Title: malG, Maltose/maltodextrin transport system permease protein MalG, Escherichia coli [P68183]

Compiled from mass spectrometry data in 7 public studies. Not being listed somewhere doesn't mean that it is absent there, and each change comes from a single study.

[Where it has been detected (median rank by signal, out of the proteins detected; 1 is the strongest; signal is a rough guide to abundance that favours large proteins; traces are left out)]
* cultured cells: rank 1400 of 2500 (5 studies, 1100 to 1700)
* cultured cells (Escherichia coli with Escherichia virus T7): rank 1700 of 2700 (1 study)

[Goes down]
* nitroxoline-resistant mutant M1 vs wild type, in Escherichia coli ATCC 25922 grown to early stationary phase in Mueller-Hinton broth: quantified only in wild type (n=4)